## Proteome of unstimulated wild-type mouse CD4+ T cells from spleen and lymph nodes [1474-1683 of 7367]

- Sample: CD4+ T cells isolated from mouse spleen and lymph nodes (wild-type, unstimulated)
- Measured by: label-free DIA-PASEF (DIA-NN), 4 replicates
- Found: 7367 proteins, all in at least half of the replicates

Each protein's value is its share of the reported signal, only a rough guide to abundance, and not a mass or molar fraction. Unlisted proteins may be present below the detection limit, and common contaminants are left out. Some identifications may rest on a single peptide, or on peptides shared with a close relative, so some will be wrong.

| rank | gene name | protein name | abundance (%) |
| --- | --- | --- | --- |
| 1474 | RTRAF | RNA transcription, translation and transport factor protein | 0.014 |
| 1475 | Heatr1 | HEAT repeat-containing protein 1 | 0.014 |
| 1476 | Utp18 | U3 small nucleolar RNA-associated protein 18 homolog | 0.014 |
| 1477 | Plrg1 | Pleiotropic regulator 1 | 0.014 |
| 1478 | Nr2c1 | Nuclear receptor subfamily 2 group C member 1 | 0.014 |
| 1479 | Ncoa5 | Nuclear receptor coactivator 5 | 0.014 |
| 1480 | Ubxn1 | UBX domain-containing protein 1 | 0.014 |
| 1481 | Fbn1 | Fibrillin-1 | 0.014 |
| 1482 | Lrrc59 | Leucine-rich repeat-containing protein 59 | 0.013 |
| 1483 | Supt6h | Transcription elongation factor SPT6 | 0.013 |
| 1484 | Eed | Polycomb protein EED | 0.013 |
| 1485 | Ccdc124 | Coiled-coil domain-containing protein 124 | 0.013 |
| 1486 | Urb2 | URB2 ribosome biogenesis 2 homolog (S. cerevisiae) | 0.013 |
| 1487 | Suox | Sulfite oxidase, mitochondrial | 0.013 |
| 1488 | Usp14 | Ubiquitin carboxyl-terminal hydrolase 14 | 0.013 |
| 1489 | Afg3l2 | Mitochondrial inner membrane m-AAA protease component AFG3L2 | 0.013 |
| 1490 | Dgkz | Diacylglycerol kinase zeta | 0.013 |
| 1491 | Cdc73 | Parafibromin | 0.013 |
| 1492 | Bin1 | Myc box-dependent-interacting protein 1 | 0.013 |
| 1493 | Dffa | DNA fragmentation factor subunit alpha | 0.013 |
| 1494 | Ndufc2 | NADH dehydrogenase [ubiquinone] 1 subunit C2 | 0.013 |
| 1495 | Pum1 | Pumilio homolog 1 | 0.013 |
| 1496 | Timm44 | Mitochondrial import inner membrane translocase subunit TIM44 | 0.013 |
| 1497 | Ermp1 | Endoplasmic reticulum metallopeptidase 1 | 0.013 |
| 1498 | Tbl1xr1 | F-box-like/WD repeat-containing protein TBL1XR1 | 0.013 |
| 1499 | Ddx47 | Probable ATP-dependent RNA helicase DDX47 | 0.013 |
| 1500 | Blmh | Bleomycin hydrolase | 0.013 |
| 1501 | Upf1 | Regulator of nonsense transcripts 1 | 0.013 |
| 1502 | Nifk | MKI67 FHA domain-interacting nucleolar phosphoprotein | 0.013 |
| 1503 | Eif2a | Eukaryotic translation initiation factor 2A | 0.013 |
| 1504 | Ndufs5 | NADH dehydrogenase [ubiquinone] iron-sulfur protein 5 | 0.013 |
| 1505 | Ptpn11 | Tyrosine-protein phosphatase non-receptor type 11 | 0.013 |
| 1506 | Timm50 | Mitochondrial import inner membrane translocase subunit TIM50 | 0.013 |
| 1507 | Wbp11 | WW domain-binding protein 11 | 0.013 |
| 1508 | D8Ertd738e | Leydig cell tumor 10 kDa protein homolog | 0.013 |
| 1509 | Pycard | Apoptosis-associated speck-like protein containing a CARD | 0.013 |
| 1510 | Sec11c | Signal peptidase complex catalytic subunit SEC11C | 0.013 |
| 1511 | Rad21 | Double-strand-break repair protein rad21 homolog | 0.013 |
| 1512 | Wdr33 | pre-mRNA 3' end processing protein WDR33 | 0.013 |
| 1513 | Dpp8 | Dipeptidyl peptidase 8 | 0.013 |
| 1514 | Ppcs | Phosphopantothenate--cysteine ligase | 0.013 |
| 1515 | Pelp1 | Proline-, glutamic acid- and leucine-rich protein 1 | 0.013 |
| 1516 | Cul5 | Cullin-5 | 0.013 |
| 1517 | Fxr1 | RNA-binding protein FXR1 | 0.013 |
| 1518 | Vps29 | Vacuolar protein sorting-associated protein 29 | 0.013 |
| 1519 | Cbl | E3 ubiquitin-protein ligase CBL | 0.013 |
| 1520 | Slc28a2 | Sodium/nucleoside cotransporter 2 | 0.013 |
| 1521 | Rab5a | Ras-related protein Rab-5A | 0.013 |
| 1522 | Snx6 | Sorting nexin-6 | 0.013 |
| 1523 | Aco1 | Cytoplasmic aconitate hydratase | 0.013 |
| 1524 | Pycr2 | Pyrroline-5-carboxylate reductase 2 | 0.013 |
| 1525 | Abcf2 | ATP-binding cassette sub-family F member 2 | 0.013 |
| 1526 | Rbm28 | RNA-binding protein 28 | 0.013 |
| 1527 | Skap1 | Src kinase-associated phosphoprotein 1 | 0.013 |
| 1528 | Adss2 | Adenylosuccinate synthetase isozyme 2 | 0.013 |
| 1529 | Gpd2 | Glycerol-3-phosphate dehydrogenase, mitochondrial | 0.013 |
| 1530 | Psmb7 | Proteasome subunit beta type-7 | 0.013 |
| 1531 | Sdr39u1 | Epimerase family protein SDR39U1 | 0.013 |
| 1532 | Wdr43 | WD repeat-containing protein 43 | 0.013 |
| 1533 | Nars1 | Asparagine--tRNA ligase, cytoplasmic | 0.013 |
| 1534 | Cpsf3 | Cleavage and polyadenylation specificity factor subunit 3 | 0.013 |
| 1535 | Skic8 | Superkiller complex protein 8 | 0.013 |
| 1536 | Cyb561d2 | Transmembrane reductase CYB561D2 | 0.013 |
| 1537 | Nup155 | Nuclear pore complex protein Nup155 | 0.013 |
| 1538 | Mpst | 3-mercaptopyruvate sulfurtransferase | 0.013 |
| 1539 | Ranbp3 | Ran-binding protein 3 | 0.013 |
| 1540 | B4galnt1 | Beta-1,4 N-acetylgalactosaminyltransferase 1 | 0.013 |
| 1541 | Clta | Clathrin light chain A | 0.013 |
| 1542 | Pwp1 | Periodic tryptophan protein 1 homolog | 0.013 |
| 1543 | Elf1 | ETS-related transcription factor Elf-1 | 0.013 |
| 1544 | Bax | Apoptosis regulator BAX | 0.013 |
| 1545 | Vapb | Vesicle-associated membrane protein-associated protein B | 0.013 |
| 1546 | Ddx42 | ATP-dependent RNA helicase DDX42 | 0.013 |
| 1547 | Gm2a | Ganglioside GM2 activator | 0.013 |
| 1548 | Rnpep | Aminopeptidase B | 0.013 |
| 1549 | Neb | Nebulin | 0.013 |
| 1550 | Psmc3 | 26S proteasome regulatory subunit 6A | 0.013 |
| 1551 | Cfap20 | Cilia- and flagella-associated protein 20 | 0.013 |
| 1552 | Trbc1 | T cell receptor beta, constant region 1 | 0.013 |
| 1553 | Mrpl9 | Large ribosomal subunit protein bL9m | 0.013 |
| 1554 | Hnrnph2 | Heterogeneous nuclear ribonucleoprotein H2 | 0.013 |
| 1555 | Tfg | TFG protein | 0.013 |
| 1556 | Fyn | Tyrosine-protein kinase Fyn | 0.013 |
| 1557 | Capn2 | Calpain-2 catalytic subunit | 0.013 |
| 1558 | Cpsf1 | Cleavage and polyadenylation specificity factor subunit 1 | 0.013 |
| 1559 | Cdk1 | Cyclin-dependent kinase 1 | 0.013 |
| 1560 | Mesd | LRP chaperone MESD | 0.013 |
| 1561 | Cpsf2 | Cleavage and polyadenylation specificity factor subunit 2 | 0.013 |
| 1562 | Psmb3 | Proteasome subunit beta type-3 | 0.013 |
| 1563 | Erg28 | Ergosterol biosynthetic protein 28 homolog | 0.013 |
| 1564 | Ddx18 | ATP-dependent RNA helicase DDX18 | 0.013 |
| 1565 | Ppm1b | Protein phosphatase 1B | 0.013 |
| 1566 | Pdcd5 | Programmed cell death protein 5 | 0.013 |
| 1567 | Ptpn7 | Tyrosine-protein phosphatase non-receptor type 7 | 0.013 |
| 1568 | Rock1 | Rho-associated protein kinase 1 | 0.013 |
| 1569 | Emc2 | ER membrane protein complex subunit 2 | 0.013 |
| 1570 | Snx12 | Sorting nexin-12 | 0.013 |
| 1571 | Nop14 | Nucleolar protein 14 | 0.013 |
| 1572 | Glyr1 | Cytokine-like nuclear factor N-PAC | 0.013 |
| 1573 | Uso1 | General vesicular transport factor p115 | 0.013 |
| 1574 | Mtdh | Protein LYRIC | 0.013 |
| 1575 | Gimap8 | GTPase IMAP family member 8 | 0.013 |
| 1576 | Dstn | Destrin | 0.013 |
| 1577 | Psmd4 | 26S proteasome non-ATPase regulatory subunit 4 | 0.013 |
| 1578 | Ndufa2 | NADH dehydrogenase [ubiquinone] 1 alpha subcomplex subunit 2 | 0.013 |
| 1579 | Asl | Argininosuccinate lyase | 0.013 |
| 1580 | Chmp2a | Charged multivesicular body protein 2a | 0.013 |
| 1581 | Cd82 | CD82 antigen | 0.013 |
| 1582 | Nfatc2 | Nuclear factor of activated T-cells, cytoplasmic 2 | 0.013 |
| 1583 | Suz12 | Polycomb protein Suz12 | 0.013 |
| 1584 | Ptpa | Serine/threonine-protein phosphatase 2A activator | 0.013 |
| 1585 | Fhl3 | Four and a half LIM domains protein 3 | 0.013 |
| 1586 | Mpdu1 | Mannose-P-dolichol utilization defect 1 protein | 0.012 |
| 1587 | Polr1g | DNA-directed RNA polymerase I subunit RPA34 | 0.012 |
| 1588 | Glipr2 | Golgi-associated plant pathogenesis-related protein 1 | 0.012 |
| 1589 | Rpl37 | Large ribosomal subunit protein eL37 | 0.012 |
| 1590 | Epx | Eosinophil peroxidase | 0.012 |
| 1591 | Acat2 | Acetyl-CoA acetyltransferase, cytosolic | 0.012 |
| 1592 | Prkag1 | 5'-AMP-activated protein kinase subunit gamma-1 | 0.012 |
| 1593 | Pepd | Xaa-Pro dipeptidase | 0.012 |
| 1594 | Ipo7 | Importin-7 | 0.012 |
| 1595 | Gatad2a | Transcriptional repressor p66 alpha | 0.012 |
| 1596 | Ppil4 | Peptidyl-prolyl cis-trans isomerase-like 4 | 0.012 |
| 1597 | Rab21 | Ras-related protein Rab-21 | 0.012 |
| 1598 | Clip1 | CAP-Gly domain-containing linker protein 1 | 0.012 |
| 1599 | Brd2 | Bromodomain-containing protein 2 | 0.012 |
| 1600 | Dctn1 | Dynactin subunit 1 | 0.012 |
| 1601 | Nhp2 | H/ACA ribonucleoprotein complex subunit 2 | 0.012 |
| 1602 | Sar1b | Small COPII coat GTPase SAR1B | 0.012 |
| 1603 | Cul1 | Cullin-1 | 0.012 |
| 1604 | Myh8 | Myosin-8 | 0.012 |
| 1605 | Rfc2 | Replication factor C subunit 2 | 0.012 |
| 1606 | Ube2k | Ubiquitin-conjugating enzyme E2 K | 0.012 |
| 1607 | Gmppb | Mannose-1-phosphate guanylyltransferase catalytic subunit beta | 0.012 |
| 1608 | Epb41 | Protein 4.1 | 0.012 |
| 1609 | Cdkn2aip | CDKN2A-interacting protein | 0.012 |
| 1610 | Gyg1 | Glycogenin-1 | 0.012 |
| 1611 | Thoc6 | THO complex subunit 6 homolog | 0.012 |
| 1612 | Nt5dc1 | 5'-nucleotidase domain-containing protein 1 | 0.012 |
| 1613 | Lims1 | LIM and senescent cell antigen-like-containing domain protein 1 | 0.012 |
| 1614 | Scaf4 | SR-related and CTD-associated factor 4 | 0.012 |
| 1615 | Akr1c13 | Aldo-keto reductase family 1 member C13 | 0.012 |
| 1616 | Ikzf3 | Zinc finger protein Aiolos | 0.012 |
| 1617 | Dpp4 | Dipeptidyl peptidase 4 | 0.012 |
| 1618 | Ndufb8 | NADH dehydrogenase [ubiquinone] 1 beta subcomplex subunit 8, mitochondrial | 0.012 |
| 1619 | Rnf114 | E3 ubiquitin-protein ligase RNF114 | 0.012 |
| 1620 | Pdcd11 | Protein RRP5 homolog | 0.012 |
| 1621 | Nup54 | Nuclear pore complex protein Nup54 | 0.012 |
| 1622 | Rab2a | Ras-related protein Rab-2A | 0.012 |
| 1623 | Atp6v1a | V-type proton ATPase catalytic subunit A | 0.012 |
| 1624 | Gbp10 | Guanylate-binding protein 10 | 0.012 |
| 1625 | Nif3l1 | NIF3-like protein 1 | 0.012 |
| 1626 | Osgep | tRNA N6-adenosine threonylcarbamoyltransferase | 0.012 |
| 1627 | Camk4 | Calcium/calmodulin-dependent protein kinase type IV | 0.012 |
| 1628 | Ccdc88b | Coiled-coil domain-containing protein 88B | 0.012 |
| 1629 | Rplp1 | Large ribosomal subunit protein P1 | 0.012 |
| 1630 | Csnk2b | Casein kinase II subunit beta | 0.012 |
| 1631 | Pgrmc2 | Membrane-associated progesterone receptor component 2 | 0.012 |
| 1632 | Wnk1 | Serine/threonine-protein kinase WNK1 | 0.012 |
| 1633 | Eif3j1/Eif3j2 | Eukaryotic translation initiation factor 3 subunit J-A | 0.012 |
| 1634 | Ehd3 | EH domain-containing protein 3 | 0.012 |
| 1635 | Ilk | Scaffold protein ILK | 0.012 |
| 1636 | Arfgap1 | ADP-ribosylation factor GTPase-activating protein 1 | 0.012 |
| 1637 | Etfdh | Electron transfer flavoprotein-ubiquinone oxidoreductase, mitochondrial | 0.012 |
| 1638 | Dmap1 | DNA methyltransferase 1-associated protein 1 | 0.012 |
| 1639 | Ctss | Cathepsin S | 0.012 |
| 1640 | Q9D937 | Uncharacterized protein C11orf98 homolog | 0.012 |
| 1641 | Vps4b | Vacuolar protein sorting-associated protein 4B | 0.012 |
| 1642 | Dnajb11 | DnaJ homolog subfamily B member 11 | 0.012 |
| 1643 | Actn3 | Alpha-actinin-3 | 0.012 |
| 1644 | Dis3 | Exosome complex exonuclease RRP44 | 0.012 |
| 1645 | Gapdhs | Glyceraldehyde-3-phosphate dehydrogenase, testis-specific | 0.012 |
| 1646 | Ssr4 | Translocon-associated protein subunit delta | 0.012 |
| 1647 | Ada | Adenosine deaminase | 0.012 |
| 1648 | Wbp2 | WW domain-binding protein 2 | 0.012 |
| 1649 | Ufd1 | Ubiquitin recognition factor in ER-associated degradation protein 1 | 0.012 |
| 1650 | Nup50 | Nuclear pore complex protein Nup50 | 0.012 |
| 1651 | Dock11 | Dedicator of cytokinesis protein 11 | 0.012 |
| 1652 | Ykt6 | Synaptobrevin homolog YKT6 | 0.012 |
| 1653 | Dnttip2 | Deoxynucleotidyltransferase terminal-interacting protein 2 | 0.012 |
| 1654 | Mical1 | [F-actin]-monooxygenase MICAL1 | 0.012 |
| 1655 | Aatf | Protein AATF | 0.012 |
| 1656 | Eny2 | Transcription and mRNA export factor ENY2 | 0.012 |
| 1657 | Prpf4 | U4/U6 small nuclear ribonucleoprotein Prp4 | 0.012 |
| 1658 | Mettl26 | Methyltransferase-like 26 | 0.012 |
| 1659 | Ehd1 | EH domain-containing protein 1 | 0.012 |
| 1660 | H2-Ab1 | H-2 class II histocompatibility antigen, A beta chain | 0.012 |
| 1661 | Arfip1 | Arfaptin-1 | 0.012 |
| 1662 | Strap | Serine-threonine kinase receptor-associated protein | 0.012 |
| 1663 | Rad50 | DNA repair protein RAD50 | 0.012 |
| 1664 | Plin3 | Perilipin-3 | 0.012 |
| 1665 | Mbd2 | Methyl-CpG-binding domain protein 2 | 0.012 |
| 1666 | Ppp6r1 | Serine/threonine-protein phosphatase 6 regulatory subunit 1 | 0.012 |
| 1667 | Gmps | GMP synthase [glutamine-hydrolyzing] | 0.012 |
| 1668 | Krr1 | KRR1 small subunit processome component homolog | 0.012 |
| 1669 | Irf2bp2 | Interferon regulatory factor 2-binding protein 2 | 0.012 |
| 1670 | Rnf213 | E3 ubiquitin-protein ligase RNF213 | 0.012 |
| 1671 | Mrpl46 | Large ribosomal subunit protein mL46 | 0.012 |
| 1672 | Pes1 | Pescadillo homolog | 0.012 |
| 1673 | Rbbp5 | Retinoblastoma-binding protein 5 | 0.012 |
| 1674 | Atp6v1g1 | V-type proton ATPase subunit G 1 | 0.012 |
| 1675 | Fgg | Fibrinogen gamma chain | 0.012 |
| 1676 | Iars1 | Isoleucine--tRNA ligase, cytoplasmic | 0.012 |
| 1677 | Hsd17b8 | (3R)-3-hydroxyacyl-CoA dehydrogenase | 0.012 |
| 1678 | Rsrc2 | Arginine/serine-rich coiled-coil protein 2 | 0.012 |
| 1679 | Pigs | GPI-anchor transamidase component PIGS | 0.012 |
| 1680 | Txndc17 | Thioredoxin domain-containing protein 17 | 0.012 |
| 1681 | Galk1 | Galactokinase | 0.012 |
| 1682 | Ddx27 | Probable ATP-dependent RNA helicase DDX27 | 0.012 |
| 1683 | Gbp9 | Guanylate-binding protein 9 | 0.012 |